**Escherichia coli phrB (Deoxyribodipyrimidine photo-lyase)**

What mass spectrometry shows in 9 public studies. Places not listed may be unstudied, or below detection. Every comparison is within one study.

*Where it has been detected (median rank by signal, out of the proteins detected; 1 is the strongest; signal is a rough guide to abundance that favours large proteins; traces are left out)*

- cultured cells [no. 1300 of 2200 (6 studies, 1100 to 1900)]
- biofilm [no. 1500 of 2400 (1 study)]

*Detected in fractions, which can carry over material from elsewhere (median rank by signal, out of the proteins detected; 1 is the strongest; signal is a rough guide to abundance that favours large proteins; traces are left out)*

- cultured cells, protein aggregates [no. 260 of 2400 (1 study)]

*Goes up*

- early stationary phase vs exponential phase — OOPS interphase (protein-RNA adducts) from UV-cross-linked Escherichia coli K-12 DH5α cells grown in M9LB medium — 1.3x (n=3)

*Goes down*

- hfq deletion vs wild type — Escherichia coli K-12 MG1655 cells grown in Gutnick minimal medium and nitrogen-starved for 24 h — 3.4x (n=3)